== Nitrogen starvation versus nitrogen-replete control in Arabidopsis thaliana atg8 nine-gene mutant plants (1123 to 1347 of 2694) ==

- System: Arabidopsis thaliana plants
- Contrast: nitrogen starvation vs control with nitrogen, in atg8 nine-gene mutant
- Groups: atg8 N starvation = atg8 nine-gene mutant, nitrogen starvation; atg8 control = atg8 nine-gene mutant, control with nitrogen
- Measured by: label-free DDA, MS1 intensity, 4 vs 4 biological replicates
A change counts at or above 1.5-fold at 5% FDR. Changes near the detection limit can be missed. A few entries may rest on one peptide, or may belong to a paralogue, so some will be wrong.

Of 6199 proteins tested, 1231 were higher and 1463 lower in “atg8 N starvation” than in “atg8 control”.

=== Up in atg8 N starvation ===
Senescence-associated protein 13 (SAG13): 2.3-fold, 4/4 agree; Outer envelope protein 61 (OEP61): 2.3-fold, 4/4 agree; Phosphatidylinositol-specific phospholipase C X domain-containing protein (At4g34920): 2.3-fold, 4/4 agree; PPPDE domain-containing protein (At4g25680): 2.3-fold, 4/4 agree; Inositol hexakisphosphate and diphosphoinositol-pentakisphosphate kinase VIP1 (VIP1): 2.3-fold, 4/4 agree; Glutathione S-transferase F6 (GSTF6): 2.3-fold, 4/4 agree; Exocyst complex component EXO84B (EXO84B): 2.3-fold, 4/4 agree; O-methyltransferase family protein (At1g33030): 2.3-fold, 4/4 agree; Probable cysteine protease RDL5 (RDL5): 2.3-fold, 4/4 agree; 1,4-dihydroxy-2-naphthoyl-CoA thioesterase 1 (DHNAT1): 2.3-fold, 4/4 agree.
Ras-related protein RABG3e (RABG3E): 2.3-fold, 4/4 agree; Uncharacterized protein At3g46280 (At3g46280): 2.3-fold, 4/4 agree; GDSL esterase/lipase At2g38180 (At2g38180): 2.3-fold, 4/4 agree; Glutamine synthetase cytosolic isozyme 1-2 (GLN1-2): 2.3-fold, 4/4 agree; Indole-3-acetic acid-amido synthetase GH3.17 (GH3.17): 2.3-fold, 4/4 agree; Peroxidase 47 (PER47): 2.3-fold, 4/4 agree; AT5G47860.1: 2.3-fold, 4/4 agree; Peroxisome biogenesis protein 22 (PEX22): 2.3-fold, 4/4 agree; Protein EARLY-RESPONSIVE TO DEHYDRATION 7, chloroplastic (ERD7): 2.3-fold, 4/4 agree; Long chain acyl-CoA synthetase 7, peroxisomal (LACS7): 2.3-fold, 4/4 agree.
Proline-rich receptor-like protein kinase PERK1 (PERK1): 2.3-fold, 4/4 agree; Peroxidase 53 (PER53): 2.3-fold, 4/4 agree; Jacalin-related lectin 32 (JAL32): 2.3-fold, 4/4 agree; Tetraspanin-8 (TET8): 2.3-fold, 4/4 agree; Peptidyl-prolyl cis-trans isomerase CYP40 (CYP40): 2.3-fold, 4/4 agree; Peroxisomal OPC-8:0-CoA ligase 1 (4CLL5): 2.3-fold, 4/4 agree; 1-aminocyclopropane-1-carboxylate oxidase homolog 5 (2A6): 2.3-fold, 4/4 agree; Methylesterase 7 (MES7): 2.3-fold, 4/4 agree; Class V chitinase (ChiC): 2.3-fold, 4/4 agree; Probable CCR4-associated factor 1 homolog 7 (CAF1-7): 2.3-fold, 4/4 agree.
Ubiquitin-conjugating enzyme E2 variant 1B (UEV1B): 2.3-fold, 4/4 agree; PI-PLC X domain-containing protein At5g67130 (At4g36945): 2.3-fold, 4/4 agree; (DL)-glycerol-3-phosphatase 1, mitochondrial (GPP1): 2.3-fold, 4/4 agree; Ras-related protein RABB1c (RABB1C): 2.2-fold, 4/4 agree; SH3 domain-containing protein 1 (SH3P1): 2.2-fold, 4/4 agree; Probable 6-phosphogluconolactonase 4 (PGL4): 2.2-fold, 4/4 agree; Sorting nexin 2A (SNX2A): 2.2-fold, 4/4 agree; Probable hydroxyacylglutathione hydrolase 2, chloroplastic (GLX2-4): 2.2-fold, 4/4 agree; 1-aminocyclopropane-1-carboxylate oxidase 4 (ACO4): 2.2-fold, 4/4 agree; Probable enoyl-CoA hydratase 2, mitochondrial (At4g16800): 2.2-fold, 4/4 agree.
Protein STRICTOSIDINE SYNTHASE-LIKE 5 (SSL5): 2.2-fold, 4/4 agree; 2-(3-amino-3-carboxypropyl)histidine synthase subunit 2 (At3g59630): 2.2-fold, 4/4 agree; Geranylgeranyl transferase type-2 subunit beta 1 (RGTB1): 2.2-fold, 4/4 agree; Flavonol 3-O-glucosyltransferase UGT89B1 (UGT89B1): 2.2-fold, 4/4 agree; 12-oxophytodienoate reductase 3 (OPR3): 2.2-fold, 4/4 agree; 3-oxo-Delta(4,5)-steroid 5-beta-reductase (VEP1): 2.2-fold, 4/4 agree; Transketolase-2, chloroplastic (TKL-2): 2.2-fold, 4/4 agree; Large ribosomal subunit protein uL13w (RPL13AD): 2.2-fold, 4/4 agree; Serine aminopeptidase S33 domain-containing protein (At3g23540): 2.2-fold, 4/4 agree; 2-oxoglutarate (2OG) and Fe(II)-dependent oxygenase superfamily protein (At4g16770): 2.2-fold, 4/4 agree.
Branched-chain-amino-acid aminotransferase-like protein 1 (At3g05190): 2.2-fold, 4/4 agree; Hypersensitive-induced response protein 2 (HIR2): 2.2-fold, 4/4 agree; (thale cress) hypothetical protein (At4g24130): 2.2-fold, 4/4 agree; Oil body-associated protein 2A (OBAP2A): 2.2-fold, 4/4 agree; Alpha/beta hydrolase family protein (At1g15060): 2.2-fold, 4/4 agree; Sucrose synthase 4 (SUS4): 2.2-fold, 4/4 agree; Potassium transporter 13 (POT13): 2.2-fold, 3/3 agree; Calcium-transporting ATPase 2, endoplasmic reticulum-type (ECA2): 2.2-fold, 4/4 agree; (thale cress) hypothetical protein (At1g69340): 2.2-fold, 4/4 agree; UDP-glucose 6-dehydrogenase 3 (UGD3): 2.2-fold, 4/4 agree.
Serine carboxypeptidase-like 51 (SCPL51): 2.2-fold, 4/4 agree; 2-oxoadipate dioxygenase/decarboxylase (At1g27030): 2.2-fold, 4/4 agree; Isopentenyl phosphate kinase (IPK): 2.2-fold, 4/4 agree; Phosphoenolpyruvate carboxykinase (ATP) 1 (PCK1): 2.2-fold, 4/4 agree; Thioredoxin M3, chloroplastic (GAT1): 2.2-fold, 4/4 agree; Probable alkaline/neutral invertase B (INVB): 2.2-fold, 4/4 agree; 4-hydroxyphenylpyruvate dioxygenase (HPD): 2.2-fold, 4/4 agree; Translationally controlled tumor protein 2 (TCTP2): 2.2-fold, 4/4 agree; Enoyl reductase (ER) domain-containing protein (At4g21580): 2.2-fold, 4/4 agree; Conserved oligomeric Golgi complex subunit 7 (COG7): 2.1-fold, 4/4 agree.
Cytochrome b561 and DOMON domain-containing protein At5g35735 (At5g35735): 2.1-fold, 4/4 agree; Elicitor peptide 7 (PEP7): 2.1-fold, 4/4 agree; Xanthine dehydrogenase 1 (XDH1): 2.1-fold, 4/4 agree; Plant UBX domain-containing protein 11 (PUX11): 2.1-fold, 4/4 agree; Pulmonary surfactant-associated protein B (At5g01800): 2.1-fold, 4/4 agree; Early nodulin-like protein 9 (ENODL9): 2.1-fold, 4/4 agree; BEACH domain-containing protein C2 (BCHC2): 2.1-fold, 4/4 agree; Cinnamyl alcohol dehydrogenase 5 (CAD5): 2.1-fold, 4/4 agree; WEB family protein At5g16730, chloroplastic (At5g16730): 2.1-fold, 4/4 agree; Beta-glucosidase 19 (BGLU19): 2.1-fold, 4/4 agree.
Cytochrome B5 isoform D (CYTB5-D): 2.1-fold, 4/4 agree; RNA-binding (RRM/RBD/RNP motifs) family protein (At4g13860): 2.1-fold, 4/4 agree; Probable choline kinase 1 (CK1): 2.1-fold, 4/4 agree; Glutaredoxin-C1 (GRXC1): 2.1-fold, 4/4 agree; MLP-like protein 165 (MLP165): 2.1-fold, 4/4 agree; EH domain-containing protein 1 (EHD1): 2.1-fold, 4/4 agree; 3-hydroxyisobutyryl-CoA hydrolase-like protein 5 (At1g06550): 2.1-fold, 4/4 agree; Alpha,alpha-trehalose-phosphate synthase [UDP-forming] 5 (TPS5): 2.1-fold, 4/4 agree; Abscisic acid receptor PYL1 (PYL1): 2.1-fold, 4/4 agree; Beta-glucosidase 26, peroxisomal (BGLU26): 2.1-fold, 4/4 agree.
NAD(P)-binding Rossmann-fold superfamily protein (At2g02400): 2.1-fold, 4/4 agree; Glycosylinositol phosphorylceramide mannosyl transferase 1 (GMT1): 2.1-fold, 4/4 agree; Oligopeptide transporter 4 (OPT4): 2.1-fold, 4/4 agree; MLO-like protein 2 (MLO2): 2.1-fold, 4/4 agree; Pheophorbide a oxygenase, chloroplastic (PAO): 2.1-fold, 4/4 agree; Inositol-pentakisphosphate 2-kinase (IPK1): 2.1-fold, 4/4 agree; Cytochrome P450 705A5 (CYP705A5): 2.1-fold, 4/4 agree; Hypoxanthine-guanine phosphoribosyltransferase (At1g71750): 2.1-fold, 4/4 agree; Vesicle-associated membrane protein 721 (VAMP721): 2.1-fold, 4/4 agree; GTP-binding protein 1 (AT5G52210.1): 2.1-fold, 4/4 agree.
2-hydroxyacyl-CoA lyase (HACL): 2.1-fold, 4/4 agree; exocyst subunit exo70 family protein H7 (At5g59730): 2.1-fold, 4/4 agree; Monolignol oxidoreductase AtBBE-like 15 (MEE23): 2.1-fold, 4/4 agree; Arabinogalactan O-methyltransferase 2 (AGM2): 2.1-fold, 3/3 agree; TIR domain-containing protein (TIK): 2.1-fold, 4/4 agree; Secretory carrier-associated membrane protein 3 (SCAMP3): 2.1-fold, 4/4 agree; RCC1-like domain-containing protein (At3g26100): 2.1-fold, 4/4 agree; Peroxidase 17 (PER17): 2.1-fold, 4/4 agree; Cytosolic endo-beta-N-acetylglucosaminidase 1 (ENGASE1): 2.1-fold, 4/4 agree; Diacylglycerol kinase 5 (DGK5): 2.1-fold, 4/4 agree.
SIT4 phosphatase-associated family protein (At2g28360): 2.1-fold, 4/4 agree; Temperature-induced lipocalin-1 (TIL): 2.1-fold, 4/4 agree.

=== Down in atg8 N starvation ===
1,4-dihydroxy-2-naphthoyl-CoA synthase, peroxisomal (MENB): 3.4-fold, 4/4 agree; UDP-sulfoquinovose synthase, chloroplastic (SQD1): 3.4-fold, 4/4 agree; Pre-mRNA-splicing factor (At3g49601): 3.4-fold, 4/4 agree; ATP synthase subunit alpha, chloroplastic (atpA): 3.4-fold, 4/4 agree; 5'-adenylylsulfate reductase 2, chloroplastic (APR2): 3.4-fold, 4/4 agree; La-related protein 1A (LARP1A): 3.4-fold, 4/4 agree; Glycerol-3-phosphate acyltransferase, chloroplastic (ATS1): 3.4-fold, 4/4 agree; THO complex subunit 1 (THO1): 3.4-fold, 4/4 agree; Tetrapyrrole-binding protein, chloroplastic (GUN4): 3.4-fold, 4/4 agree; EMBRYO DEFECTIVE 2444 (At2g18510): 3.3-fold, 4/4 agree.
Small ribosomal subunit protein bS18c (rps18): 3.3-fold, 4/4 agree; Nuclear transport factor 2 (NTF2) family protein (At3g09250): 3.3-fold, 4/4 agree; At4g15770 (At4g15770): 3.3-fold, 4/4 agree; Ferredoxin--nitrite reductase, chloroplastic (NIR1): 3.3-fold, 4/4 agree; AT1G49670.2: 3.3-fold, 4/4 agree; ACT domain-containing protein ACR11 (ACR11): 3.3-fold, 4/4 agree; Exostosin GT47 domain-containing protein (At4g32790): 3.3-fold, 4/4 agree; Beta-galactosidase 8 (BGAL8): 3.3-fold, 4/4 agree; Cyclin-dependent kinase B1-2 (CDKB1-2): 3.3-fold, 4/4 agree; Ornithine aminotransferase, mitochondrial (DELTA-OAT): 3.3-fold, 4/4 agree.
Small ribosomal subunit protein uS12cz/uS12cy (rps12-A): 3.3-fold, 4/4 agree; Protein CHLORORESPIRATORY REDUCTION 7, chloroplastic (CRR7): 3.3-fold, 4/4 agree; tRNA modification 10 (AT5G47680.1): 3.3-fold, 4/4 agree; Large ribosomal subunit protein uL24c (RPL24): 3.3-fold, 4/4 agree; Terpenoid synthase 8 (TPS08): 3.3-fold, 4/4 agree; DEAD-box ATP-dependent RNA helicase 37 (RH37): 3.3-fold, 4/4 agree; Kunitz trypsin inhibitor 5 (KTI5): 3.3-fold, 4/4 agree; AT1G70880.1: 3.3-fold, 4/4 agree; Gibberellin-regulated protein 14 (GASA14): 3.3-fold, 4/4 agree; Probable 2-carboxy-D-arabinitol-1-phosphatase (At5g22620): 3.3-fold, 4/4 agree.
Aquaporin TIP2-1 (TIP2-1): 3.3-fold, 4/4 agree; Ferredoxin-2, chloroplastic (FD2): 3.3-fold, 4/4 agree; Uncharacterized protein At3g08030 (At3g08030): 3.3-fold, 4/4 agree; Putative fucosyltransferase 10 (FUT10): 3.3-fold, 4/4 agree; Small ribosomal subunit protein bS20c (RPS20): 3.2-fold, 4/4 agree; Probable E3 ubiquitin-protein ligase ARI7 (ARI7): 3.2-fold, 4/4 agree; Lon domain-containing protein 1 (AT1G19740.1): 3.2-fold, 4/4 agree; Histone H2B.3 (At2g28720): 3.2-fold, 4/4 agree; UBP1-associated protein 2B (UBA2B): 3.2-fold, 2/2 agree; Pectin acetylesterase 11 (PAE11): 3.2-fold, 4/4 agree.
Translation initiation factor eIF2B subunit alpha (At1g72340): 3.2-fold, 4/4 agree; Polygalacturonase inhibitor 1 (PGIP1): 3.2-fold, 4/4 agree; Outer envelope protein 80, chloroplastic (OEP80): 3.2-fold, 4/4 agree; KH domain-containing protein (At1g33680): 3.2-fold, 4/4 agree; Fructose-bisphosphate aldolase 2, chloroplastic (FBA2): 3.2-fold, 4/4 agree; Putative receptor-like protein kinase At3g47110 (At3g47110): 3.2-fold, 4/4 agree; Large ribosomal subunit protein uL1c (RPL1): 3.2-fold, 4/4 agree; Uroporphyrinogen-III synthase, chloroplastic (UROS): 3.2-fold, 4/4 agree; Programmed cell death protein 2 C-terminal domain-containing protein (At5g64830): 3.2-fold, 4/4 agree; PORCUPINE LIKE, Sm protein E2 (At4g30330): 3.2-fold, 4/4 agree.
HYPOXIA RESPONSE UNKNOWN PROTEIN 54 (At4g27450): 3.2-fold, 4/4 agree; Histone H1.2 (At2g30620): 3.2-fold, 4/4 agree; AT3G61820.1: 3.2-fold, 4/4 agree; Pyridoxal 5'-phosphate synthase subunit PDX1.1 (PDX11): 3.2-fold, 4/4 agree; Putative transferase At1g60990, chloroplastic (At1g60990): 3.1-fold, 4/4 agree; Large ribosomal subunit protein uL11c (RPL11): 3.1-fold, 4/4 agree; Large ribosomal subunit protein bL36c (rpl36): 3.1-fold, 4/4 agree; rRNA 2'-O-methyltransferase fibrillarin 2 (FIB2): 3.1-fold, 4/4 agree; Translation initiation factor eIF2B subunit gamma (At5g19485): 3.1-fold, 4/4 agree; At1g48200 (At1g48200): 3.1-fold, 3/3 agree.
Rubisco accumulation factor 1.1, chloroplastic (RAF1.1): 3.1-fold, 4/4 agree; J domain-containing protein (At5g01390): 3.1-fold, 3/3 agree; Large ribosomal subunit protein uL14c (rpl14): 3.1-fold, 4/4 agree; Putative oxygen-evolving enhancer protein 2-2 (PSBP2): 3.1-fold, 4/4 agree; Rhodanese-like domain-containing protein 9, chloroplastic (STR9): 3.1-fold, 4/4 agree; Uncharacterized protein At3g47070 (At3g47070): 3.1-fold, 4/4 agree; Uncharacterized protein At3g62530 (At3g62530): 3.1-fold, 4/4 agree; Tryptophan--tRNA ligase, chloroplastic/mitochondrial (OVA4): 3.1-fold, 4/4 agree; Glutamyl-tRNA(Gln) amidotransferase subunit A, chloroplastic/mitochondrial (GATA): 3.1-fold, 4/4 agree; Peroxidase 45 (PER45): 3.1-fold, 4/4 agree.
Stearoyl-[acyl-carrier-protein] 9-desaturase 7, chloroplastic (FAB2): 3.1-fold, 4/4 agree; Asparagine synthetase [glutamine-hydrolyzing] 2 (ASN2): 3.1-fold, 4/4 agree; GDSL esterase/lipase At3g50400 (At3g50400): 3.1-fold, 4/4 agree; Pollen Ole e 1 allergen and extensin family protein (At3g09925): 3-fold, 4/4 agree; Small ribosomal subunit protein uS19c (rps19): 3-fold, 4/4 agree; Probable glycerol-3-phosphate acyltransferase 8 (GPAT8): 3-fold, 4/4 agree; (thale cress) hypothetical protein (At1g24610): 3-fold, 4/4 agree; Putative ion channel POLLUX-like 2 (At5g43745): 3-fold, 4/4 agree; Large ribosomal subunit protein uL16c (rpl16): 3-fold, 4/4 agree; Probable pre-mRNA-splicing factor ATP-dependent RNA helicase DEAH5 (At3g26560): 3-fold, 4/4 agree.
RNA cytidine acetyltransferase 1 (At1g10490): 3-fold, 3/3 agree; phosphoglucomutase (alpha-D-glucose-1,6-bisphosphate-dependent) (At1g70820): 3-fold, 4/4 agree; SNW/SKI-interacting protein (SKIP): 3-fold, 4/4 agree; Glutamyl-tRNA(Gln) amidotransferase subunit B, chloroplastic/mitochondrial (GATB): 3-fold, 4/4 agree; RGA Target 1 (At1g19530): 3-fold, 4/4 agree; Probable nucleolar protein 5-2 (NOP5-2): 3-fold, 4/4 agree; Nuclear pore complex protein NUP205 (NUP205): 3-fold, 4/4 agree; [Fructose-bisphosphate aldolase]-lysine N-methyltransferase, chloroplastic (LSMT-L): 3-fold, 4/4 agree; Uncharacterized protein AT4g11790 (At4g11790): 3-fold, 3/3 agree; Large ribosomal subunit protein uL15c (RPL15): 3-fold, 4/4 agree.
Cold shock domain-containing protein 3 (CSP3): 3-fold, 4/4 agree; Protein THYLAKOID FORMATION 1, chloroplastic (THF1): 3-fold, 4/4 agree; Rhodanese-like domain-containing protein 8, chloroplastic (STR8): 3-fold, 3/3 agree; Large ribosomal subunit protein bL32c (rpl32): 3-fold, 4/4 agree; Uncharacterized protein At5g06220 (At5g06220): 3-fold, 2/2 agree; Translation initiation factor IF-2 like protein (At1g76810): 3-fold, 4/4 agree; Uncharacterized protein At3g06530 (At3g06530): 3-fold, 4/4 agree; Large ribosomal subunit protein bL27c (RPL27): 3-fold, 4/4 agree; Large ribosomal subunit protein uL10c (RPL10): 3-fold, 4/4 agree; Cell division protein FtsZ homolog 2-2, chloroplastic (FTSZ2-2): 3-fold, 4/4 agree.
Tropinone reductase homolog At2g29290 (At2g29290): 3-fold, 4/4 agree; At2g10940/F15K19.1 (At2g10940): 3-fold, 4/4 agree; Zinc finger CCCH domain-containing protein 4 (At1g07360): 3-fold, 4/4 agree; WD40 repeat-containing protein HOS15 (HOS15): 3-fold, 4/4 agree; Delta-1-pyrroline-5-carboxylate synthase B (P5CSB): 2.9-fold, 4/4 agree; Subtilisin-like protease SBT4.12 (SBT4.12): 2.9-fold, 4/4 agree; 1-deoxy-D-xylulose 5-phosphate reductoisomerase, chloroplastic (DXR): 2.9-fold, 4/4 agree; Beta-D-glucan exohydrolase-like protein (At5g20950): 2.9-fold, 4/4 agree; Fe2OG dioxygenase domain-containing protein (At5g51880): 2.9-fold, 4/4 agree; Valine--tRNA ligase, chloroplastic/mitochondrial 2 (EMB2247): 2.9-fold, 4/4 agree.
Uncharacterized protein (At3g13677): 2.9-fold, 4/4 agree; Bet1-like protein At4g14600 (At4g14600): 2.9-fold, 4/4 agree; Pentatricopeptide repeat-containing protein At3g49240, mitochondrial (EMB1796): 2.9-fold, 4/4 agree.